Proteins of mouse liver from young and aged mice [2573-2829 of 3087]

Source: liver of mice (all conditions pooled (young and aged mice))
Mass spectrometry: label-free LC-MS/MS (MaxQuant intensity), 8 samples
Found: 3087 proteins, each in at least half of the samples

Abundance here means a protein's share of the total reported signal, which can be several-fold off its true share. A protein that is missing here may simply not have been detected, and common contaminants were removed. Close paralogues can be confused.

gene,accession,name,share (ppm),found in
Tysnd1,Q9DBA6,Peroxisomal leader peptide-processing protease,2.4,8/8
Slc12a7,Q9WVL3,Solute carrier family 12 member 7,2.4,8/8
Nup155,Q99P88,Nuclear pore complex protein Nup155,2.4,8/8
Ciao2b,Q9D187,Cytosolic iron-sulfur assembly component 2B,2.4,7/8
Larp4,Q8BWW4,La-related protein 4,2.4,5/8
Ndufa11,Q9D8B4,NADH dehydrogenase [ubiquinone] 1 alpha subcomplex subunit 11,2.4,8/8
Ythdf3,Q8BYK6,YTH domain-containing family protein 3,2.4,7/8
Ipo9,Q91YE6,Importin-9,2.4,6/8
Rap2c,Q8BU31,Ras-related protein Rap-2c,2.4,8/8
Hpcal1,P62748,Hippocalcin-like protein 1,2.4,8/8
Abcf3,Q8K268,ATP-binding cassette sub-family F member 3,2.4,7/8
Dtd1,Q9DD18,D-aminoacyl-tRNA deacylase 1,2.4,7/8
Vps13a,Q5H8C4,Intermembrane lipid transfer protein VPS13A,2.4,8/8
Rbks,Q8R1Q9,Ribokinase,2.4,6/8
Chkb,O55229,Choline/ethanolamine kinase,2.4,5/8
Cd302,Q9DCG2,CD302 antigen,2.4,8/8
Lgals1,P16045,Galectin-1,2.4,7/8
Ddx42,Q810A7,ATP-dependent RNA helicase DDX42,2.4,7/8
Slmap,Q3URD3,Sarcolemmal membrane-associated protein,2.4,6/8
Pin1,Q9QUR7,Peptidyl-prolyl cis-trans isomerase NIMA-interacting 1,2.4,6/8
Tm9sf2,P58021,Transmembrane 9 superfamily member 2,2.4,7/8
Ptdss1,Q99LH2,Phosphatidylserine synthase 1,2.4,7/8
Herpud1,Q9JJK5,Homocysteine-responsive endoplasmic reticulum-resident ubiquitin-like domain member 1 protein,2.4,8/8
Exoc8,Q6PGF7,Exocyst complex component 8,2.3,8/8
Lcat,P16301,Phosphatidylcholine-sterol acyltransferase,2.3,6/8
Rcc1,Q8VE37,Regulator of chromosome condensation,2.3,7/8
Tmx1,Q8VBT0,Thioredoxin-related transmembrane protein 1,2.3,5/8
Dnajc8,Q6NZB0,DnaJ homolog subfamily C member 8,2.3,6/8
Sdr39u1,Q5M8N4,Epimerase family protein SDR39U1,2.3,7/8
Kif21a,Q9QXL2,Kinesin-like protein KIF21A,2.3,8/8
Zfyve1,Q810J8,Zinc finger FYVE domain-containing protein 1,2.3,7/8
Mrps25,Q9D125,Small ribosomal subunit protein mS25,2.3,8/8
Cast,P51125,Calpastatin,2.3,5/8
Snapin,Q9Z266,SNARE-associated protein Snapin,2.3,6/8
Nif3l1,Q9EQ80,NIF3-like protein 1,2.3,5/8
Manba,Q8K2I4,Beta-mannosidase,2.3,7/8
Gpcpd1,Q8C0L9,Glycerophosphocholine phosphodiesterase GPCPD1,2.3,7/8
Rab3gap2,Q8BMG7,Rab3 GTPase-activating protein non-catalytic subunit,2.3,8/8
Thoc2,B1AZI6,THO complex subunit 2,2.3,7/8
Tsnax,Q9QZE7,Translin-associated protein X,2.3,5/8
Bnip1,Q6QD59,Vesicle transport protein SEC20,2.3,6/8
Atg5,Q99J83,Autophagy protein 5,2.3,7/8
Akt1s1,Q9D1F4,Proline-rich AKT1 substrate 1,2.3,8/8
Naa10/Naa11,Q9QY36,N-alpha-acetyltransferase 10,2.3,6/8
Acbd3,Q8BMP6,Golgi resident protein GCP60,2.2,7/8
Snx27,Q3UHD6,Sorting nexin-27,2.2,6/8
Mrpl50,Q8VDT9,Large ribosomal subunit protein mL50,2.2,6/8
Oxa1l,Q8BGA9,Mitochondrial inner membrane protein OXA1L,2.2,8/8
Fndc3a,Q8BX90,Fibronectin type-III domain-containing protein 3A,2.2,6/8
Map2k4,P47809,Dual specificity mitogen-activated protein kinase kinase 4,2.2,5/8
Sgta,Q8BJU0,Small glutamine-rich tetratricopeptide repeat-containing protein alpha,2.2,5/8
Osbpl9,A2A8Z1,Oxysterol-binding protein-related protein 9,2.2,6/8
Septin10,Q8C650,Septin-10,2.2,8/8
Bag6,Q9Z1R2,Large proline-rich protein BAG6,2.2,7/8
Fmo4,Q8VHG0,Dimethylaniline monooxygenase [N-oxide-forming] 4,2.2,8/8
Sdf2,Q9DCT5,Stromal cell-derived factor 2,2.2,6/8
Plpp3,Q99JY8,Phospholipid phosphatase 3,2.2,8/8
Mrpl19,Q9D338,Large ribosomal subunit protein bL19m,2.2,7/8
Fam210b,Q9D8B6,"Protein FAM210B, mitochondrial",2.2,8/8
Sun2,Q8BJS4,SUN domain-containing protein 2,2.2,7/8
Cpsf6,Q6NVF9,Cleavage and polyadenylation specificity factor subunit 6,2.2,7/8
Eif2b1,Q99LC8,Translation initiation factor eIF2B subunit alpha,2.2,8/8
Sorbs3,Q9R1Z8,Vinexin,2.2,8/8
Ecsit,Q9QZH6,"Evolutionarily conserved signaling intermediate in Toll pathway, mitochondrial",2.2,8/8
Clpb,Q60649,Mitochondrial disaggregase,2.2,7/8
Ggt5,Q9Z2A9,Glutathione hydrolase 5 proenzyme,2.2,7/8
Hax1,O35387,HCLS1-associated protein X-1,2.1,8/8
Znfx1,Q8R151,NFX1-type zinc finger-containing protein 1,2.1,8/8
Nhp2,Q9CRB2,H/ACA ribonucleoprotein complex subunit 2,2.1,6/8
Sart3,Q9JLI8,"Spliceosome associated factor 3, U4/U6 recycling protein",2.1,8/8
Dnajc19,Q9CQV7,Mitochondrial import inner membrane translocase subunit TIM14,2.1,7/8
Uba6,Q8C7R4,Ubiquitin-like modifier-activating enzyme 6,2.1,8/8
Thbs1,P35441,Thrombospondin-1,2.1,7/8
Yars2,Q8BYL4,"Tyrosine--tRNA ligase, mitochondrial",2.1,6/8
Aars2,Q14CH7,"Alanine--tRNA ligase, mitochondrial",2.1,7/8
Nmrk1,Q91W63,Nicotinamide riboside kinase 1,2.1,8/8
Ero1b,Q8R2E9,ERO1-like protein beta,2.1,6/8
Slc25a25,A2ASZ8,Mitochondrial adenyl nucleotide antiporter SLC25A25,2.1,8/8
Snap47,Q8R570,Synaptosomal-associated protein 47,2.1,8/8
Hook3,Q8BUK6,Protein Hook homolog 3,2.1,7/8
Osgep,Q8BWU5,tRNA N6-adenosine threonylcarbamoyltransferase,2.1,7/8
Lamtor3,O88653,Ragulator complex protein LAMTOR3,2.1,8/8
Nmnat3,Q99JR6,Nicotinamide/nicotinic acid mononucleotide adenylyltransferase 3,2.1,7/8
Kpna4,O35343,Importin subunit alpha-3,2,6/8
Nop16,Q9CPT5,Nucleolar protein 16,2,7/8
Prpf31,Q8CCF0,U4/U6 small nuclear ribonucleoprotein Prp31,2,5/8
Synj1,Q8CHC4,Synaptojanin-1,2,8/8
Nt5c3a,Q9D020,Cytosolic 5'-nucleotidase 3A,2,4/8
Igkv12-41,P01635,Immunoglobulin kappa chain variable 12-41,2,5/8
Uba2,Q9Z1F9,SUMO-activating enzyme subunit 2,2,5/8
Mtnd1,P03888,NADH-ubiquinone oxidoreductase chain 1,2,7/8
Gpx3,P46412,Glutathione peroxidase 3,2,8/8
Tcea1,P10711,Transcription elongation factor A protein 1,2,6/8
Farp1,F8VPU2,"FERM, ARHGEF and pleckstrin domain-containing protein 1",2,7/8
Atxn2l,Q7TQH0,Ataxin-2-like protein,2,6/8
Cygb,Q9CX80,Cytoglobin,2,6/8
Mif4gd,Q3UBZ5,MIF4G domain-containing protein,2,6/8
Ppp6c,Q9CQR6,Serine/threonine-protein phosphatase 6 catalytic subunit,2,5/8
Pex26,Q8BGI5,Peroxisome assembly protein 26,2,5/8
Sphk2,Q9JIA7,Sphingosine kinase 2,2,8/8
Lgalsl,Q8VED9,Galectin-related protein,1.9,6/8
Mib1,Q80SY4,E3 ubiquitin-protein ligase MIB1,1.9,7/8
Pld3,O35405,5'-3' exonuclease PLD3,1.9,6/8
Anp32e,P97822,Acidic leucine-rich nuclear phosphoprotein 32 family member E,1.9,7/8
Stk26/Stk25,Q99JT2,Serine/threonine-protein kinase 26,1.9,6/8
Herc2,Q4U2R1,E3 ubiquitin-protein ligase HERC2,1.9,6/8
Mrpl4,Q9DCU6,Large ribosomal subunit protein uL4m,1.9,7/8
Msr1,P30204,Macrophage scavenger receptor types I and II,1.9,6/8
Rwdd1,Q9CQK7,RWD domain-containing protein 1,1.9,6/8
Lifr,P42703,Leukemia inhibitory factor receptor,1.9,7/8
Pdzd11,Q9CZG9,PDZ domain-containing protein 11,1.9,6/8
Babam2,Q8K3W0,BRISC and BRCA1-A complex member 2,1.9,7/8
Nmnat1,Q9EPA7,Nicotinamide/nicotinic acid mononucleotide adenylyltransferase 1,1.9,7/8
Mycbp,Q9EQS3,c-Myc-binding protein,1.9,7/8
Rac2,Q05144,Ras-related C3 botulinum toxin substrate 2,1.9,7/8
Ldhb,P16125,L-lactate dehydrogenase B chain,1.9,5/8
Smap2,Q7TN29,Stromal membrane-associated protein 2,1.9,7/8
Epdr1,Q99M71,Mammalian ependymin-related protein 1,1.9,5/8
Nudt5,Q9JKX6,ADP-sugar pyrophosphatase,1.9,7/8
Plcb3,P51432,"1-phosphatidylinositol 4,5-bisphosphate phosphodiesterase beta-3",1.9,7/8
Plcg1,Q62077,"1-phosphatidylinositol 4,5-bisphosphate phosphodiesterase gamma-1",1.9,7/8
Gigyf2,Q6Y7W8,GRB10-interacting GYF protein 2,1.9,7/8
Dtymk,P97930,Thymidylate kinase,1.9,7/8
Acmsd,Q8R519,2-amino-3-carboxymuconate-6-semialdehyde decarboxylase,1.8,4/8
Nhlrc3,Q8CCH2,NHL repeat-containing protein 3,1.8,5/8
Nedd4l,Q8CFI0,E3 ubiquitin-protein ligase NEDD4-like,1.8,6/8
Smu1,Q3UKJ7,WD40 repeat-containing protein SMU1,1.8,6/8
Snu13,Q9D0T1,NHP2-like protein 1,1.8,6/8
Sumo3,Q9Z172,Small ubiquitin-related modifier 3,1.8,8/8
Inf2,Q0GNC1,Inverted formin-2,1.8,8/8
Bst2,Q8R2Q8,Bone marrow stromal antigen 2,1.8,7/8
Lbr,Q3U9G9,Delta(14)-sterol reductase LBR,1.8,7/8
Mtco1,P00397,Cytochrome c oxidase subunit 1,1.8,4/8
Pin4,Q9CWW6,Peptidyl-prolyl cis-trans isomerase NIMA-interacting 4,1.8,6/8
Ppp1r21,Q3TDD9,Protein phosphatase 1 regulatory subunit 21,1.8,5/8
Hnrnpll,Q921F4,Heterogeneous nuclear ribonucleoprotein L-like,1.8,5/8
Mrpl21,Q9D1N9,Large ribosomal subunit protein bL21m,1.8,8/8
Mospd2,Q9CWP6,Motile sperm domain-containing protein 2,1.8,5/8
Rabac1,Q9Z0S9,Prenylated Rab acceptor protein 1,1.8,8/8
Trim25,Q61510,E3 ubiquitin/ISG15 ligase TRIM25,1.8,7/8
Snap29,Q9ERB0,Synaptosomal-associated protein 29,1.8,7/8
Spg7,Q3ULF4,Mitochondrial inner membrane m-AAA protease component paraplegin,1.8,6/8
Clptm1l,Q8BXA5,Lipid scramblase CLPTM1L,1.8,8/8
Selenot,P62342,Thioredoxin reductase-like selenoprotein T,1.8,6/8
Ppih,Q9D868,Peptidyl-prolyl cis-trans isomerase H,1.8,7/8
Pex13,Q9D0K1,Peroxisomal membrane protein PEX13,1.8,4/8
Arpc1a,Q9R0Q6,Actin-related protein 2/3 complex subunit 1A,1.8,7/8
Igf2r,Q07113,Cation-independent mannose-6-phosphate receptor,1.8,8/8
Tsg101,Q61187,Tumor susceptibility gene 101 protein,1.8,6/8
Stxbp3,Q60770,Syntaxin-binding protein 3,1.7,4/8
Zc3hav1,Q3UPF5,Zinc finger CCCH-type antiviral protein 1,1.7,8/8
Myo1d,Q5SYD0,Unconventional myosin-Id,1.7,5/8
Tmx2,Q9D710,Thioredoxin-related transmembrane protein 2,1.7,8/8
Serpinf1,P97298,Pigment epithelium-derived factor,1.7,6/8
S100a1,P56565,Protein S100-A1,1.7,6/8
Them4,Q3UUI3,Acyl-coenzyme A thioesterase THEM4,1.7,7/8
Ndufaf3,Q9JKL4,NADH dehydrogenase [ubiquinone] 1 alpha subcomplex assembly factor 3,1.7,6/8
Sf3b4,Q8QZY9,Splicing factor 3B subunit 4,1.7,6/8
Top2b,Q64511,DNA topoisomerase 2-beta,1.7,7/8
Nup133,Q8R0G9,Nuclear pore complex protein Nup133,1.7,5/8
Lage3,Q9CR70,EKC/KEOPS complex subunit Lage3,1.7,8/8
Hmox1,P14901,Heme oxygenase 1,1.7,7/8
Ctbp1/Ctbp2,O88712,C-terminal-binding protein 1,1.7,8/8
Tbrg4,Q91YM4,FAST kinase domain-containing protein 4,1.7,6/8
Crp,P14847,C-reactive protein,1.7,5/8
Vwf,Q8CIZ8,von Willebrand factor,1.7,8/8
Cemip2,Q5FWI3,Cell surface hyaluronidase,1.7,7/8
Serpina10,Q8R121,Protein Z-dependent protease inhibitor,1.7,5/8
Clns1a,Q61189,Methylosome subunit pICln,1.7,5/8
Abcb6,Q9DC29,ATP-binding cassette sub-family B member 6,1.7,6/8
Sat2,Q6P8J2,Thialysine N-epsilon-acetyltransferase,1.7,6/8
Stag2,O35638,Cohesin subunit SA-2,1.7,7/8
Znf207,Q9JMD0,BUB3-interacting and GLEBS motif-containing protein ZNF207,1.7,6/8
Ppme1,Q8BVQ5,Protein phosphatase methylesterase 1,1.6,5/8
Gnaq,P21279,Guanine nucleotide-binding protein G(q) subunit alpha,1.6,5/8
Heatr5b,Q8C547,HEAT repeat-containing protein 5B,1.6,5/8
Mrpl44,Q9CY73,Large ribosomal subunit protein mL44,1.6,7/8
Rab43,Q8CG50,Ras-related protein Rab-43,1.6,6/8
Trip12,G5E870,E3 ubiquitin-protein ligase TRIP12,1.6,5/8
Scyl2,Q8CFE4,SCY1-like protein 2,1.6,4/8
Cfd,P03953,Complement factor D,1.6,5/8
Scfd2,Q8BTY8,Sec1 family domain-containing protein 2,1.6,6/8
Washc5,Q8C2E7,WASH complex subunit 5,1.6,7/8
Mrpl57,Q9CQF8,Large ribosomal subunit protein mL63,1.6,7/8
Wdr5,P61965,WD repeat-containing protein 5,1.6,4/8
Tars3,Q8BLY2,"Threonine--tRNA ligase 2, cytoplasmic",1.6,8/8
Adpgk,Q8VDL4,ADP-dependent glucokinase,1.6,7/8
Tapt1,Q4VBD2,Transmembrane anterior posterior transformation protein 1,1.6,4/8
Dennd5b,A2RSQ0,DENN domain-containing protein 5B,1.6,4/8
Snrnp40,Q6PE01,U5 small nuclear ribonucleoprotein 40 kDa protein,1.6,4/8
Atp6v1d,P57746,V-type proton ATPase subunit D,1.6,8/8
Ndufaf6,A2AIL4,"NADH dehydrogenase (ubiquinone) complex I, assembly factor 6",1.6,5/8
Efr3a,Q8BG67,Protein EFR3 homolog A,1.6,6/8
Cdh1,P09803,Cadherin-1,1.6,6/8
Ank2,Q8C8R3,Ankyrin-2,1.6,7/8
F9,P16294,Coagulation factor IX,1.6,6/8
Commd1,Q8K4M5,COMM domain-containing protein 1,1.5,8/8
Ddx54,Q8K4L0,ATP-dependent RNA helicase DDX54,1.5,4/8
Zyx,Q62523,Zyxin,1.5,6/8
Spryd7,Q3TFQ1,SPRY domain-containing protein 7,1.5,7/8
Ngly1,Q9JI78,Peptide-N(4)-(N-acetyl-beta-glucosaminyl)asparagine amidase,1.5,6/8
Gnpda1,O88958,Glucosamine-6-phosphate deaminase 1,1.5,8/8
Vps35l,Q8BWQ6,VPS35 endosomal protein-sorting factor-like,1.5,7/8
Pakap,O54931,PALM2-AKAP2 fusion protein,1.5,6/8
Cavin2,Q63918,Caveolae-associated protein 2,1.5,5/8
Rbm15,Q0VBL3,RNA-binding protein 15,1.5,4/8
Acyp1,P56376,Acylphosphatase-1,1.5,7/8
Abhd6,Q8R2Y0,Monoacylglycerol lipase ABHD6,1.5,6/8
Tjp3,Q9QXY1,Tight junction protein ZO-3,1.5,5/8
Slc1a2,P43006,Excitatory amino acid transporter 2,1.5,6/8
Susd2,Q9DBX3,Sushi domain-containing protein 2,1.5,5/8
Pla2g6,P97819,85/88 kDa calcium-independent phospholipase A2,1.5,5/8
Vars2,Q3U2A8,"Valine--tRNA ligase, mitochondrial",1.5,5/8
Kctd12,Q6WVG3,BTB/POZ domain-containing protein KCTD12,1.5,5/8
Ssrp1,Q08943,FACT complex subunit SSRP1,1.5,8/8
Mtss1,Q8R1S4,Protein MTSS 1,1.5,4/8
Saa1,P05366,Serum amyloid A-1 protein,1.5,4/8
Mms19,Q9D071,MMS19 nucleotide excision repair protein homolog,1.5,6/8
Cnpy3,Q9DAU1,Protein canopy homolog 3,1.5,6/8
Ik,Q9Z1M8,Protein Red,1.5,6/8
Pfdn5,Q9WU28,Prefoldin subunit 5,1.5,8/8
Srrm1,Q52KI8,Serine/arginine repetitive matrix protein 1,1.5,8/8
Lzic,Q8K3C3,Protein LZIC,1.4,6/8
Pts,Q9R1Z7,6-pyruvoyl tetrahydrobiopterin synthase,1.4,6/8
Orm2,P07361,Alpha-1-acid glycoprotein 2,1.4,5/8
Cyrib,Q921M7,CYFIP-related Rac1 interactor B,1.4,5/8
Mrpl20,Q9CQL4,Large ribosomal subunit protein bL20m,1.4,5/8
Dusp23,Q6NT99,Dual specificity protein phosphatase 23,1.4,7/8
Ube2z,Q3UE37,Ubiquitin-conjugating enzyme E2 Z,1.4,4/8
Ndufaf7,Q9CWG8,"Protein arginine methyltransferase NDUFAF7, mitochondrial",1.4,5/8
Prpsap2,Q8R574,Phosphoribosyl pyrophosphate synthase-associated protein 2,1.4,6/8
Lgals3,P16110,Galectin-3,1.4,4/8
Csrp2,P97314,Cysteine and glycine-rich protein 2,1.4,5/8
Fn3k,Q9ER35,Fructosamine-3-kinase,1.4,6/8
Sdf4,Q61112,45 kDa calcium-binding protein,1.4,6/8
Tnpo3,Q6P2B1,Transportin-3,1.4,5/8
Zpr1,Q62384,Zinc finger protein ZPR1,1.4,5/8
Serpind1,P49182,Heparin cofactor 2,1.4,7/8
Relch,Q148V7,RAB11-binding protein RELCH,1.4,7/8
Mrpl18,Q9CQL5,Large ribosomal subunit protein uL18m,1.4,6/8
Atp6v0a1,Q9Z1G4,V-type proton ATPase 116 kDa subunit a 1,1.4,8/8
Dapk1,Q80YE7,Death-associated protein kinase 1,1.4,6/8
Lrrc40,Q9CRC8,Leucine-rich repeat-containing protein 40,1.4,6/8
Drg2,Q9QXB9,Developmentally-regulated GTP-binding protein 2,1.3,6/8
Polr2e,Q80UW8,"DNA-directed RNA polymerases I, II, and III subunit RPABC1",1.3,8/8
Lsm12,Q9D0R8,Protein LSM12,1.3,4/8
Snx9,Q91VH2,Sorting nexin-9,1.3,5/8
Akt2,Q60823,RAC-beta serine/threonine-protein kinase,1.3,4/8
Cwc15,Q9JHS9,Spliceosome-associated protein CWC15 homolog,1.3,4/8
Rad21,Q61550,Double-strand-break repair protein rad21 homolog,1.3,7/8
Mtfr1l,Q9CWE0,Mitochondrial fission regulator 1-like,1.3,5/8
Vps18,Q8R307,Vacuolar protein sorting-associated protein 18 homolog,1.3,6/8
Dst,Q91ZU6,Dystonin,1.3,5/8
Sf3a2,Q62203,Splicing factor 3A subunit 2,1.3,6/8
Stab1,Q8R4Y4,Stabilin-1,1.3,8/8
Slc7a2,P18581,Cationic amino acid transporter 2,1.3,7/8
Pigs,Q6PD26,GPI-anchor transamidase component PIGS,1.3,4/8